Uba1 (Ubiquitin-like modifier-activating enzyme 1) in Mus musculus [Q02053] (entries 1 to 202 of 608)

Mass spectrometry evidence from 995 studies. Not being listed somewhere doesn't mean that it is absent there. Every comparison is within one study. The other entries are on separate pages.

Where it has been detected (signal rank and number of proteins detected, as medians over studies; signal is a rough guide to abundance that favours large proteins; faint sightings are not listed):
  cortical neurons (Mus musculus with West Nile virus) [#10 of 4800 (1 study)]
  embryo head [#29 of 7400 (1 study)]
  spinal cord stem cell cultures [#25 of 4900 (1 study)]
  dendritic cells [#9 of 560 (1 study)]
  neocortex [#33 of 5100 (1 study)]
  B16-F10 cells [#40 of 7400 (1 study)]
  Th17 cells [#36 of 4600 (2 studies, 24 to 48)]
  ML-1 cells [#45 of 7000 (1 study)]
  cortical astrocytes [#51 of 6500 (1 study)]
  neural progenitor cells [#32 of 2400 (3 studies, 22 to 410)]
  activated CD4+ T cells [#45 of 4600 (2 studies, 39 to 51)]
  naive CD4+ T cells [#41 of 3500 (4 studies, 25 to 69)]
  liver endothelial cells [#45 of 4100 (1 study)]
  spinal cord neural stem cells [#53 of 5400 (1 study)]
  cortical cultures (Mus musculus with Human alphaherpesvirus 1) [#50 of 4100 (1 study)]
  activated splenocytes [#57 of 5000 (1 study)]
  cardiac endothelial cells [#38 of 2100 (1 study)]
  iKras PDAC cells [#59 of 5100 (1 study)]
  spermatocytes [#69 of 7000 (1 study)]
  B16 cells [#63 of 5600 (1 study)]
  cytotoxic T cells [#71 of 6600 (5 studies, 67 to 100)]
  hippocampal slice culture [#37 of 1800 (1 study)]
  NSC-34 cells [#71 of 6300 (1 study)]
  preosteoclasts [#67 of 5600 (1 study)]
  fibroblasts [#72 of 6400 (2 studies, 68 to 76)]
  B cells [#72 of 6000 (3 studies, 50 to 120)]
  spleen T cells [#54 of 3300 (1 study)]
  blood progenitor cells [#85 of 8300 (1 study)]
  prefrontal cortex [#72 of 5600 (4 studies, 48 to 120)]
  cortico-hippocampal neurons [#59 of 3800 (1 study)]
  liver sinusoidal endothelial cells [#79 of 6500 (1 study)]
  activated B cells [#87 of 7800 (2 studies, 62 to 110)]
  Ba/F3 cells [#72 of 4900 (3 studies, 71 to 120)]
  LM3 cells [#78 of 5800 (1 study)]
  primary neurons [#74 of 5000 (2 studies, 72 to 75)]
  mini-oocytes [#82 of 6000 (1 study)]
  lung fibroblasts [#90 of 7100 (1 study)]
  spleen B cells [#85 of 5900 (2 studies, 66 to 100)]
  neural retina [#88 of 6200 (2 studies, 59 to 120)]
  KPK cells [#67 of 3700 (1 study)]
  forebrain [#76 of 4700 (2 studies, 57 to 95)]
  blastocyst [#72 of 4200 (5 studies, 39 to 160)]
  retinal progenitor cells [#77 of 4700 (1 study)]
  naive CD8+ T cells [#77 of 4700 (2 studies, 63 to 91)]
  alveolar type 2 cells [#70 of 3700 (1 study)]
  MH22a cells [#91 of 6300 (1 study)]
  cortical neurons [#80 of 4900 (9 studies, middle half 33 to 100)]
  lymph node T cells [#97 of 7000 (1 study)]
  pericytes [#83 of 5000 (1 study)]
  spermatogonia [#91 of 5900 (2 studies, 79 to 100)]
  gastruloids [#84 of 5000 (1 study)]
  blood basophils [#72 of 3700 (1 study)]
  reticulocytes [#53 of 2000 (1 study)]
  AML cells [#89 of 5600 (1 study)]
  thalamus [#86 of 5200 (2 studies, 59 to 110)]
  MPC3 cells [#60 of 2500 (1 study)]
  proximal colon [#92 of 5900 (1 study)]
  Hoxb8-FL cells [#61 of 2600 (1 study)]
  preMegE bone marrow progenitors [#78 of 4200 (1 study)]
  somites [#100 of 7500 (1 study)]
  bone marrow pro/pre-B cells [#78 of 4200 (1 study)]
  lens [#67 of 3100 (2 studies, 62 to 72)]
  T-cell blasts [#78 of 4100 (1 study)]
  CD4+ T cells [#95 of 6100 (9 studies, middle half 69 to 140)]
  LLC cells [#90 of 5500 (1 study)]
  T cells [#88 of 5100 (4 studies, 67 to 200)]
  8-cell embryo [#54 of 1900 (4 studies, 40 to 100)]
  bEnd.3 cells [#92 of 5300 (2 studies, 39 to 140)]
  CLU177 cells [#81 of 4100 (1 study)]
  distal colon [#98 of 6000 (1 study)]
  skin fibroblasts [#93 of 5400 (1 study)]
  anterior presomitic mesoderm [#110 of 7500 (1 study)]
  NCU10K cells [#77 of 3600 (1 study)]
  1-cell embryo [#58 of 2000 (2 studies, 53 to 62)]
  posterior presomitic mesoderm [#110 of 7400 (1 study)]
  peritoneal mast cells [#91 of 4700 (1 study)]
  preCFU-E bone marrow progenitors [#89 of 4400 (1 study)]
  late 2-cell embryo [#97 of 5200 (2 studies)]
  lineage-negative bone marrow cells [#85 of 4000 (1 study)]
  glomeruli [#130 of 9700 (1 study)]
  2-cell embryo [#58 of 1800 (2 studies, 54 to 62)]
  TtT/GF cells [#60 of 2000 (1 study)]
  hematopoietic stem cells [#53 of 1500 (3 studies, 52 to 270)]
  embryonic cerebral cortex [#110 of 6200 (2 studies, 100 to 110)]
  dentate gyrus granule cell layer [#85 of 3700 (1 study)]
  4-cell embryo [#58 of 1700 (4 studies, 42 to 99)]
  late 1-cell embryo [#100 of 5200 (2 studies, 94 to 110)]
  dorsal root ganglion macrophages [#60 of 1900 (1 study)]
  lens fiber cells [#68 of 2300 (1 study)]
  muscle satellite cells [#74 of 2700 (1 study)]
  GT1-7 cells [#88 of 3700 (1 study)]
  E0771 cells [#110 of 6000 (1 study)]
  glomerular endothelial cells [#92 of 4000 (1 study)]
  Th2 cells [#120 of 7200 (2 studies, 88 to 160)]
  lung tumor [#100 of 5000 (2 studies, 72 to 140)]
  retina [#82 of 3000 (16 studies, middle half 42 to 150)]
  splenic CD4+ T cells [#62 of 1700 (1 study)]
  fetal liver HSPCs [#93 of 3800 (1 study)]
  bone marrow monocytes [#98 of 4100 (1 study)]
  germinal vesicle oocytes [#94 of 3800 (2 studies, 68 to 120)]
  morula [#76 of 2400 (4 studies, 38 to 170)]
  suprachiasmatic nucleus [#60 of 1500 (1 study)]
  medial prefrontal cortex [#77 of 2400 (1 study)]
  full-grown oocytes [#89 of 3200 (2 studies, 53 to 120)]
  metaphase II oocytes [#64 of 1600 (1 study)]
  lacrimal gland [#61 of 1500 (1 study)]
  peripheral nerve [#87 of 2900 (1 study)]
  cortical thymic epithelial cells [#87 of 2900 (1 study)]
  cerebral cortex [#110 of 4400 (16 studies, middle half 79 to 120)]
  hippocampus [#110 of 4100 (48 studies, middle half 76 to 170)]
  podocytes [#120 of 5500 (2 studies, 110 to 140)]
  brain [#110 of 4400 (46 studies, middle half 75 to 200)]
  hippocampal CA pyramidal cell layer [#100 of 3800 (1 study)]
  head [#130 of 5800 (1 study)]
  peritoneal exudate cells [#120 of 4700 (1 study)]
  MII oocytes [#110 of 3800 (4 studies, 60 to 130)]
  calvarial osteoblasts [#120 of 4800 (1 study)]
  cortical projection neurons [#68 of 1400 (1 study)]
  corpus callosum [#130 of 5100 (2 studies, 94 to 160)]
  cultured hippocampal neurons [#120 of 4400 (1 study)]
  mixed forebrain culture [#110 of 3300 (1 study)]
  striatum [#130 of 4700 (11 studies, middle half 110 to 150)]
  reprogrammed hepatocytes [#120 of 3800 (1 study)]
  lymph node fibroblastic reticular cells [#100 of 2800 (1 study)]
  AML12 cells [#120 of 4100 (3 studies, 38 to 180)]
  bone marrow neutrophils [#120 of 3700 (4 studies, 100 to 330)]
  submandibular gland [#120 of 3900 (1 study)]
  monocytic MDSCs [#85 of 1900 (1 study)]
  lung neutrophils [#120 of 4000 (2 studies, 110 to 140)]
  dorsal root ganglion [#180 of 7900 (3 studies, 120 to 200)]
  forepaw [#120 of 3500 (1 study)]
  induced regulatory T cells [#120 of 3800 (1 study)]
  sublingual gland [#130 of 3900 (1 study)]
  lung tumor-derived cells [#87 of 1800 (1 study)]
  olfactory bulb [#120 of 3600 (3 studies, 34 to 150)]
  embryo [#150 of 5400 (2 studies, 130 to 170)]
  ventral tegmental area [#120 of 3200 (1 study)]
  back skin [#120 of 3600 (1 study)]
  tenocytes [#160 of 6200 (1 study)]
  hepatocellular carcinoma tumor [#69 of 1100 (1 study)]
  NIH-3T3 cells [#140 of 4600 (8 studies, middle half 100 to 180)]
  neural stem cells [#130 of 3600 (4 studies, 51 to 350)]
  natural killer cells [#140 of 4600 (2 studies, 72 to 220)]
  pulmonary artery smooth muscle cells [#100 of 2200 (1 study)]
  bone marrow-derived dendritic cells (Mus musculus with Murine coronavirus) [#110 of 2600 (1 study)]
  muscle [#130 of 3500 (3 studies, 120 to 230)]
  lung adenocarcinoma cells [#170 of 5500 (1 study)]
  midbrain [#160 of 5100 (1 study)]
  testis [#160 of 5200 (9 studies, middle half 120 to 260)]
  rectus femoris muscle [#120 of 2700 (1 study)]
  colon [#130 of 3300 (12 studies, middle half 120 to 290)]
  cecum [#150 of 4200 (1 study)]
  activated T cells [#110 of 2300 (1 study)]
  cortical cultures [#120 of 2700 (2 studies, 59 to 180)]
  spleen [#180 of 6100 (13 studies, middle half 57 to 300)]
  tail tendon [#110 of 2300 (1 study)]
  kidney medullary cells [#160 of 4200 (1 study)]
  forebrain excitatory neurons [#160 of 4700 (1 study)]
  cardiac outflow tract [#190 of 6200 (1 study)]
  oocytes [#110 of 2000 (8 studies, middle half 92 to 120)]
  pancreatic islets [#180 of 5500 (7 studies, 62 to 340)]
  muscle stem cells [#190 of 5900 (2 studies, 180 to 200)]
  spinal cord [#140 of 3300 (6 studies, 73 to 180)]
  γδT17 cells [#200 of 6100 (1 study)]
  cancer-associated fibroblasts [#190 of 5500 (1 study)]
  mesangial cells [#150 of 3500 (1 study)]
  C2C12 cells [#200 of 6100 (2 studies, 180 to 220)]
  embryonic stem cells [#180 of 5000 (25 studies, middle half 84 to 380)]
  intestinal organoids [#170 of 4600 (3 studies, 100 to 290)]
  frontal cortex [#170 of 4200 (3 studies, 140 to 320)]
  hypothalamus [#160 of 3900 (9 studies, middle half 140 to 260)]
  N9 microglia [#200 of 6300 (1 study)]
  nucleus accumbens [#110 of 1700 (4 studies, 90 to 120)]
  pluripotent stem cells [#220 of 7000 (1 study)]
  nucleus pulposus [#170 of 4300 (1 study)]
  flexor digitorum brevis muscle [#110 of 1700 (1 study)]
  RAW264.7 cells (Mus musculus with Streptococcus suis) [#140 of 2800 (1 study)]
  myeloid-derived suppressor cells [#49 of 340 (1 study)]
  dentate gyrus [#170 of 3800 (2 studies, 120 to 220)]
  ventral mesencephalon [#110 of 1500 (1 study)]
  diaphragm [#220 of 6100 (1 study)]
  ovary [#230 of 6900 (2 studies, 160 to 300)]
  osteoclasts [#160 of 3400 (1 study)]
  marginal zone B cells [#200 of 4900 (1 study)]
  MutuDC cells [#220 of 6400 (1 study)]
  splenic marginal zone B cells [#200 of 4900 (1 study)]
  brainstem [#200 of 5000 (2 studies, 92 to 310)]
  cerebellum [#170 of 3500 (12 studies, middle half 140 to 210)]
  Hoxb8-derived macrophages [#200 of 5100 (2 studies, 97 to 310)]
  oocytes and preimplantation embryos [#150 of 2600 (1 study)]
  gastric epithelial cells [#190 of 4400 (1 study)]
  alveolar macrophages [#180 of 4000 (1 study)]
  C2C12 myoblasts [#120 of 1700 (1 study)]
  pre-B cells [#160 of 3000 (2 studies, 120 to 190)]
  pancreas [#200 of 4800 (4 studies, 34 to 360)]
  3T3-L1 adipocytes [#160 of 3000 (1 study)]
  rod photoreceptors [#97 of 1100 (1 study)]
  cochlea [#110 of 1300 (1 study)]
  spinal cord macrophages [#270 of 8400 (1 study)]
  CGR8 cells [#230 of 6000 (1 study)]
  thymus [#270 of 7800 (3 studies, 44 to 340)]
  hippocampal neurons [#260 of 7300 (2 studies, 230 to 290)]